**Low-dose halofuginone in wild-type eIF2α mouse embryonic fibroblasts**

Mouse embryonic fibroblasts with wild-type eIF2α were exposed to 12.5 nM halofuginone for 5 hours and compared with untreated cells. Halofuginone blocks the prolyl-tRNA synthetase activity of EPRS. The resulting buildup of uncharged tRNA activates the kinase GCN2, which phosphorylates eIF2α and induces the stress transcription factor ATF4.

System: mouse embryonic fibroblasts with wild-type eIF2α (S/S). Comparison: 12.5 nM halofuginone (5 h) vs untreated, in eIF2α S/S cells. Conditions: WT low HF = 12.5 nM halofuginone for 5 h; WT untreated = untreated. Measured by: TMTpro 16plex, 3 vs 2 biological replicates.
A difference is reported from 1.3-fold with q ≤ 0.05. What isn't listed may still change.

Of 7726 proteins compared, 1 was higher and 3 lower in “WT low HF” than in “WT untreated”.

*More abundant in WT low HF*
• Atf4 — 3.7x

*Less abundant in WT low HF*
• Mrfap1 — 1.4x
• Morf4l2 — 1.4x
• Col5a2 — 1.4x

ATF4, whose translation rises when eIF2α is phosphorylated, is strongly increased, up about 3.7-fold. The few decreases, including MORF4-family proteins and a collagen V chain, are small.